EXLA1 (Expansin-like protein), Solanum lycopersicum [A7X331]

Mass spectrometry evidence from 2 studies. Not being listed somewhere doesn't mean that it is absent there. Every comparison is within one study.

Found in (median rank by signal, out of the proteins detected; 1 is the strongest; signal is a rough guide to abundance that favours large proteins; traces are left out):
  xylem sap | #23 of 340 (1 study)
  xylem sap (Solanum lycopersicum with Fusarium oxysporum) | #27 of 360 (1 study)

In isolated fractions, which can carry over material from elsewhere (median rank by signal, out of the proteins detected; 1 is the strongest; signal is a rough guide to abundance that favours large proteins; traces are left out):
  leaf, apoplast | #12 of 520 (1 study)